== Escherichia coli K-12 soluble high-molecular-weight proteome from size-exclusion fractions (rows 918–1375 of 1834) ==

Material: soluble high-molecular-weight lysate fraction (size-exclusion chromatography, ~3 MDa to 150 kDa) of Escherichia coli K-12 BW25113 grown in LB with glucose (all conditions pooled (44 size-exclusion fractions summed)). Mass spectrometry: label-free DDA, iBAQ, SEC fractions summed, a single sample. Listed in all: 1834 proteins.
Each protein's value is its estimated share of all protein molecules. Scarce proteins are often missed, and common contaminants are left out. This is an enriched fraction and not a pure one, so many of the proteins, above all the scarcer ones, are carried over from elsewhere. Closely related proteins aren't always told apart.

918. aphA; 27 ppm
919. nagD; 27 ppm
920. fruA; 27 ppm
921. treA; 27 ppm
922. nrdD; 27 ppm
923. envZ; 27 ppm
924. rutR; 27 ppm
925. gstA; 27 ppm
926. trg; 27 ppm
927. yraR; 26 ppm
928. mqsA; 26 ppm
929. ygjR; 26 ppm
930. proP; 26 ppm
931. fadE; 26 ppm
932. selA; 26 ppm
933. pstB; 26 ppm
934. secF; 26 ppm
935. rlmF; 26 ppm
936. murA; 26 ppm
937. fabD; 26 ppm
938. yjeI; 25 ppm
939. ydiJ; 25 ppm
940. rlmM; 25 ppm
941. frdB; 25 ppm
942. xseA; 25 ppm
943. mutM; 25 ppm
944. relB; 25 ppm
945. fumD; 25 ppm
946. lhgD; 25 ppm
947. rppH; 25 ppm
948. ybhA; 25 ppm
949. mraZ; 25 ppm
950. yafN; 25 ppm
951. narJ; 25 ppm
952. ilvN; 25 ppm
953. rlmN; 25 ppm
954. galE; 24 ppm
955. hcxB; 24 ppm
956. yihD; 24 ppm
957. pdeL; 24 ppm
958. mtlD; 24 ppm
959. purT; 24 ppm
960. ghrA; 24 ppm
961. glrR; 24 ppm
962. panE; 24 ppm
963. nfsA; 24 ppm
964. ydjF; 24 ppm
965. pdxB; 24 ppm
966. trpS; 24 ppm
967. fliM; 24 ppm
968. prfC; 24 ppm
969. ycfH; 24 ppm
970. recG; 24 ppm
971. rlmA; 23 ppm
972. yqhD; 23 ppm
973. otsA; 23 ppm
974. ytfB; 23 ppm
975. loiP; 23 ppm
976. cmoA; 23 ppm
977. rhmD; 23 ppm
978. hslJ; 23 ppm
979. yiiM; 23 ppm
980. dam; 23 ppm
981. thrB; 23 ppm
982. xylB; 23 ppm
983. yhjG; 23 ppm
984. recD; 23 ppm
985. holA; 23 ppm
986. rluF; 23 ppm
987. rlmJ; 23 ppm
988. yhiI; 23 ppm
989. sohB; 22 ppm
990. deoC; 22 ppm
991. astA; 22 ppm
992. mcbR; 22 ppm
993. greB; 22 ppm
994. dppA; 22 ppm
995. gpmI; 22 ppm
996. comR; 22 ppm
997. murR; 22 ppm
998. psd; 22 ppm
999. yhcO; 22 ppm
1000. fdoH; 22 ppm
1001. hdfR; 22 ppm
1002. hisI; 22 ppm
1003. hda; 22 ppm
1004. asnB; 22 ppm
1005. prlC; 22 ppm
1006. rcnR; 22 ppm
1007. paaJ; 22 ppm
1008. secY; 22 ppm
1009. ddlA; 22 ppm
1010. wzzE; 22 ppm
1011. tmk; 22 ppm
1012. pyrF; 22 ppm
1013. ibpA; 22 ppm
1014. rep; 21 ppm
1015. lolB; 21 ppm
1016. paaZ; 21 ppm
1017. dolP; 21 ppm
1018. glnG; 21 ppm
1019. rfbD; 21 ppm
1020. metN; 21 ppm
1021. mdoH; 21 ppm
1022. yciE; 21 ppm
1023. rsmF; 21 ppm
1024. mipA; 21 ppm
1025. gmk; 21 ppm
1026. glf; 21 ppm
1027. xylA; 21 ppm
1028. sseB; 21 ppm
1029. pspF; 21 ppm
1030. yebV; 21 ppm
1031. ybjD; 21 ppm
1032. ugpC; 21 ppm
1033. yegU; 21 ppm
1034. adhP; 21 ppm
1035. lepB; 21 ppm
1036. rsmJ; 21 ppm
1037. dapE; 20 ppm
1038. ybjS; 20 ppm
1039. srlD; 20 ppm
1040. sbcB; 20 ppm
1041. ygiC; 20 ppm
1042. ycdY; 20 ppm
1043. eutQ; 20 ppm
1044. glpQ; 20 ppm
1045. yebF; 20 ppm
1046. cytR; 20 ppm
1047. ompR; 20 ppm
1048. ybgC; 20 ppm
1049. ybaL; 20 ppm
1050. rlpA; 20 ppm
1051. tsx; 20 ppm
1052. yhjC; 20 ppm
1053. tcyN; 20 ppm
1054. lpoA; 20 ppm
1055. potA; 20 ppm
1056. osmY; 20 ppm
1057. yhaJ; 19 ppm
1058. mhpE; 19 ppm
1059. rimO; 19 ppm
1060. holE; 19 ppm
1061. yigA; 19 ppm
1062. sbcC; 19 ppm
1063. iraP; 19 ppm
1064. hslR; 19 ppm
1065. glaR; 19 ppm
1066. dnaE; 19 ppm
1067. cbl; 19 ppm
1068. cspD; 19 ppm
1069. mhpF; 19 ppm
1070. flgE; 19 ppm
1071. cnoX; 19 ppm
1072. fdx; 19 ppm
1073. lolE; 19 ppm
1074. yqgE; 19 ppm
1075. rlmG; 19 ppm
1076. entF; 19 ppm
1077. malT; 18 ppm
1078. codB; 18 ppm
1079. yfhH; 18 ppm
1080. yjdC; 18 ppm
1081. fdhE; 18 ppm
1082. lrhA; 18 ppm
1083. yagU; 18 ppm
1084. trkA; 18 ppm
1085. nudL; 18 ppm
1086. aaaT; 18 ppm
1087. dppC; 18 ppm
1088. recC; 18 ppm
1089. zapD; 18 ppm
1090. nuoJ; 17 ppm
1091. yghR; 17 ppm
1092. ypfJ; 17 ppm
1093. nusB; 17 ppm
1094. gmhB; 17 ppm
1095. mlaB; 17 ppm
1096. fruK; 17 ppm
1097. coaD; 17 ppm
1098. minC; 17 ppm
1099. cstA; 17 ppm
1100. xerC; 17 ppm
1101. radA; 17 ppm
1102. galK; 17 ppm
1103. rhlE; 17 ppm
1104. recB; 17 ppm
1105. acrB; 17 ppm
1106. nth; 17 ppm
1107. yjiA; 17 ppm
1108. lpxM; 17 ppm
1109. uvrB; 17 ppm
1110. flhA; 17 ppm
1111. yiiS; 17 ppm
1112. fliN; 17 ppm
1113. orn; 16 ppm
1114. srlR; 16 ppm
1115. dnaQ; 16 ppm
1116. dsbC; 16 ppm
1117. pspB; 16 ppm
1118. priB; 16 ppm
1119. tolC; 16 ppm
1120. mnmC; 16 ppm
1121. zntA; 16 ppm
1122. leuC; 16 ppm
1123. ridA; 16 ppm
1124. nfo; 16 ppm
1125. ispH; 16 ppm
1126. treR; 16 ppm
1127. yeiG; 16 ppm
1128. tyrB; 16 ppm
1129. fliH; 16 ppm
1130. curA; 16 ppm
1131. exuR; 16 ppm
1132. wecC; 15 ppm
1133. yhhA; 15 ppm
1134. bglX; 15 ppm
1135. ybeL; 15 ppm
1136. yciT; 15 ppm
1137. yfdH; 15 ppm
1138. kbp; 15 ppm
1139. tsaE; 15 ppm
1140. topB; 15 ppm
1141. kdpB; 15 ppm
1142. priA; 15 ppm
1143. secG; 15 ppm
1144. ogt; 15 ppm
1145. waaB; 15 ppm
1146. yiaU; 15 ppm
1147. ydgJ; 15 ppm
1148. yidA; 15 ppm
1149. qmcA; 15 ppm
1150. cysA; 15 ppm
1151. yegD; 15 ppm
1152. blc; 14 ppm
1153. trpC; 14 ppm
1154. rof; 14 ppm
1155. mazG; 14 ppm
1156. mqo; 14 ppm
1157. focA; 14 ppm
1158. xynR; 14 ppm
1159. nadC; 14 ppm
1160. intS; 14 ppm
1161. sodA; 14 ppm
1162. yedF; 14 ppm
1163. kdpC; 14 ppm
1164. puuD; 14 ppm
1165. yahJ; 14 ppm
1166. pitA; 14 ppm
1167. fadJ; 14 ppm
1168. feoB; 14 ppm
1169. paaY; 14 ppm
1170. rspA; 14 ppm
1171. bamC; 14 ppm
1172. yejF; 14 ppm
1173. yrdA; 14 ppm
1174. cpxR; 14 ppm
1175. hmp; 14 ppm
1176. putP; 14 ppm
1177. yfeD; 14 ppm
1178. rph; 13 ppm
1179. leuD; 13 ppm
1180. ttcA; 13 ppm
1181. moaC; 13 ppm
1182. arnA; 13 ppm
1183. hemG; 13 ppm
1184. frmA; 13 ppm
1185. yiiQ; 13 ppm
1186. yecA; 13 ppm
1187. minE; 13 ppm
1188. solA; 13 ppm
1189. ycgR; 13 ppm
1190. fucR; 13 ppm
1191. fadL; 13 ppm
1192. uxuB; 13 ppm
1193. rlhA; 13 ppm
1194. ybhC; 13 ppm
1195. mutL; 13 ppm
1196. corA; 13 ppm
1197. fecA; 13 ppm
1198. copA; 13 ppm
1199. kdsB; 13 ppm
1200. flgM; 12 ppm
1201. dosP; 12 ppm
1202. thyA; 12 ppm
1203. surE; 12 ppm
1204. exbD; 12 ppm
1205. sdaB; 12 ppm
1206. bamA; 12 ppm
1207. ppsR; 12 ppm
1208. uxuR; 12 ppm
1209. ybiT; 12 ppm
1210. gltL; 12 ppm
1211. flu; 12 ppm
1212. yffR; 12 ppm
1213. ybhG; 12 ppm
1214. holC; 12 ppm
1215. rspR; 12 ppm
1216. yceB; 12 ppm
1217. rseA; 12 ppm
1218. emrA; 12 ppm
1219. narY; 12 ppm
1220. yibF; 12 ppm
1221. gshA; 12 ppm
1222. uup; 11 ppm
1223. ybaQ; 11 ppm
1224. rpiR; 11 ppm
1225. wbbJ; 11 ppm
1226. ftsN; 11 ppm
1227. gsk; 11 ppm
1228. acrR; 11 ppm
1229. cutA; 11 ppm
1230. trmD; 11 ppm
1231. mog; 11 ppm
1232. hpf; 11 ppm
1233. ascG; 11 ppm
1234. glnL; 11 ppm
1235. yagF; 11 ppm
1236. mtfA; 11 ppm
1237. ade; 11 ppm
1238. arcB; 11 ppm
1239. fadR; 11 ppm
1240. htrL; 11 ppm
1241. patA; 11 ppm
1242. narZ; 11 ppm
1243. mak; 10 ppm
1244. aroA; 10 ppm
1245. pdxK; 10 ppm
1246. aroH; 10 ppm
1247. lamB; 10 ppm
1248. argI/argF; 10 ppm
1249. mngR; 10 ppm
1250. ebgA; 10 ppm
1251. argC; 10 ppm
1252. leuB; 10 ppm
1253. rpiB; 10 ppm
1254. aroB; 10 ppm
1255. gph; 9.9 ppm
1256. rob; 9.7 ppm
1257. rfbA; 9.7 ppm
1258. kdgK; 9.6 ppm
1259. folP; 9.5 ppm
1260. ftsK; 9.4 ppm
1261. ykgE; 9.4 ppm
1262. frsA; 9.3 ppm
1263. aroD; 9.3 ppm
1264. ilvY; 9.3 ppm
1265. mglA; 9.2 ppm
1266. yagE; 9.2 ppm
1267. lptM; 9.2 ppm
1268. ygiW; 9.2 ppm
1269. yohF; 9.2 ppm
1270. intA; 9.2 ppm
1271. yqjG; 9.1 ppm
1272. ygaP; 9.1 ppm
1273. dctR; 9 ppm
1274. azoR; 9 ppm
1275. yciA; 9 ppm
1276. torR; 8.9 ppm
1277. slt; 8.9 ppm
1278. slyX; 8.9 ppm
1279. frlB; 8.9 ppm
1280. macA; 8.8 ppm
1281. dgkA; 8.8 ppm
1282. gpmB; 8.8 ppm
1283. gpsA; 8.8 ppm
1284. cpdB; 8.8 ppm
1285. ynhG; 8.7 ppm
1286. mdaB; 8.7 ppm
1287. phoU; 8.7 ppm
1288. hisP; 8.7 ppm
1289. dhaK; 8.7 ppm
1290. ampH; 8.6 ppm
1291. murD; 8.6 ppm
1292. yajO; 8.6 ppm
1293. ddlB; 8.6 ppm
1294. eptC; 8.5 ppm
1295. ribA; 8.5 ppm
1296. narK; 8.5 ppm
1297. paaH; 8.5 ppm
1298. cadA; 8.4 ppm
1299. yebO; 8.4 ppm
1300. glcC; 8.4 ppm
1301. cmoM; 8.4 ppm
1302. ydeN; 8.3 ppm
1303. ybdK; 8.3 ppm
1304. bluR; 8.3 ppm
1305. yccF; 8.3 ppm
1306. moeB; 8.2 ppm
1307. ygiF; 8.2 ppm
1308. yhbW; 8.2 ppm
1309. murG; 8.1 ppm
1310. guaD; 8.1 ppm
1311. hemN; 8.1 ppm
1312. hemD; 8.1 ppm
1313. nrdE; 8 ppm
1314. nanY; 8 ppm
1315. yciH; 7.9 ppm
1316. rnlA; 7.9 ppm
1317. murF; 7.9 ppm
1318. waaG; 7.8 ppm
1319. fmt; 7.8 ppm
1320. dbpA; 7.8 ppm
1321. lasT; 7.8 ppm
1322. ycbZ; 7.8 ppm
1323. yjhG; 7.7 ppm
1324. yqjE; 7.7 ppm
1325. yigI; 7.7 ppm
1326. yfcG; 7.6 ppm
1327. yedD; 7.6 ppm
1328. lptG; 7.6 ppm
1329. ilvH; 7.6 ppm
1330. tap; 7.5 ppm
1331. fliZ; 7.5 ppm
1332. hxpB; 7.5 ppm
1333. sufS; 7.5 ppm
1334. tesB; 7.5 ppm
1335. argS; 7.4 ppm
1336. mscL; 7.3 ppm
1337. hflD; 7.3 ppm
1338. hybC; 7.2 ppm
1339. fecE; 7.2 ppm
1340. lpxL; 7.2 ppm
1341. cydD; 7.2 ppm
1342. metE; 7.2 ppm
1343. xerD; 7.2 ppm
1344. cueR; 7.2 ppm
1345. ilvI; 7.1 ppm
1346. coaA; 7.1 ppm
1347. cysZ; 7.1 ppm
1348. rseB; 7.1 ppm
1349. rimJ; 7.1 ppm
1350. narL; 7.1 ppm
1351. yibA; 7.1 ppm
1352. iclR; 7 ppm
1353. aas; 7 ppm
1354. yddE; 6.9 ppm
1355. pldB; 6.8 ppm
1356. nanK; 6.8 ppm
1357. yicH; 6.7 ppm
1358. cydC; 6.7 ppm
1359. ydcJ; 6.7 ppm
1360. ygjP; 6.7 ppm
1361. moaE; 6.7 ppm
1362. hemE; 6.6 ppm
1363. tdcE; 6.6 ppm
1364. rsd; 6.6 ppm
1365. asmA; 6.6 ppm
1366. fliI; 6.6 ppm
1367. plsC; 6.6 ppm
1368. lysC; 6.5 ppm
1369. yjgR; 6.5 ppm
1370. pxpC; 6.5 ppm
1371. aer; 6.5 ppm
1372. tsaB; 6.5 ppm
1373. ydcR; 6.5 ppm
1374. tam; 6.5 ppm
1375. prfA; 6.5 ppm